== RNA-splicing ligase RtcB homolog (RtcB) in Drosophila melanogaster ==

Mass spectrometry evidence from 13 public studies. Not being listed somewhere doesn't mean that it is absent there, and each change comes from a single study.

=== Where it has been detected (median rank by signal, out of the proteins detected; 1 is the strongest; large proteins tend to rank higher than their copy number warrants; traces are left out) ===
• testis: rank 740 of 5700 (1 study)
• preblastoderm embryo extract: rank 1100 of 2500 (1 study)
• S2R+ cells: rank 1800 of 4200 (1 study)
• whole body: rank 2400 of 4900 (2 studies, 1800 to 2900)
• prepupa: rank 3200 of 6900 (1 study)
• larva: rank 3000 of 5100 (2 studies, 2900 to 3200)
• head: rank 3300 of 5800 (2 studies, 3200 to 3300)

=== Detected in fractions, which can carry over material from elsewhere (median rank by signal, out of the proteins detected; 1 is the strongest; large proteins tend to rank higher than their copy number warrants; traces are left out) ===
• L2-4 cells, chromatin: rank 430 of 3400 (1 study)
• embryo, nucleus: rank 620 of 3600 (1 study)
• L2-4 cells, soluble nuclear extract: rank 1100 of 3800 (1 study)

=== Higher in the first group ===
• P. entomophila infection (16 h) vs uninfected [dissected guts of adult female Drosophila melanogaster]: 1.9× (n=5)
• RpS3 heterozygous mutant vs wild type [wing imaginal discs of third-instar larvae of Drosophila melanogaster]: 1.7× (n=3)

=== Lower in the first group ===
• additional heterozygous Xrp1 M2-73 mutation vs RpS3 heterozygous mutant alone [wing imaginal discs of third-instar larvae of Drosophila melanogaster]: 1.6× (n=3)

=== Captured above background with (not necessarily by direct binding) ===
• UV crosslinked vs non-crosslinked [oligo-dT polyA+ RNA pull-downs from Drosophila S2 cells]: 5× (n=3)
• formaldehyde crosslinked vs non-crosslinked [oligo-dT polyA+ RNA pull-downs from Drosophila S2 cells]: 14× (n=3)